# Metabolites in embryonic day 10.5 mouse fetal heart from Akita diabetic versus wild-type dams

Hearts were dissected at embryonic day 10.5 from fetuses of hyperglycemic Akita dams and of wild-type dams. Akita mice carry a dominant Ins2 mutation that causes insulin-deficient diabetes. Before collection, each dam was fasted overnight and then infused with 13C-glucose for three hours. Polar metabolites were measured by HILIC LC-MS in negative mode.

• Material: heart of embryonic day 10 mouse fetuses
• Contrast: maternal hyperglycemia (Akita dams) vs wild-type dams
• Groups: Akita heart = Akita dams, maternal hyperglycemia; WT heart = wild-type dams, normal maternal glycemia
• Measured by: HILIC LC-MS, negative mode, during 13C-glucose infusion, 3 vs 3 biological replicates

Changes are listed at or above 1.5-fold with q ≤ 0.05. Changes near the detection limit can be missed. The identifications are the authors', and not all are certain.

Of 82 compounds tested, 1 was higher and none lower in “Akita heart” than in “WT heart”.

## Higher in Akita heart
molecule	fold
Glucose	5.3-fold

Glucose is roughly fivefold higher in hearts from diabetic dams. This fits maternal hyperglycemia being passed on to the early embryo.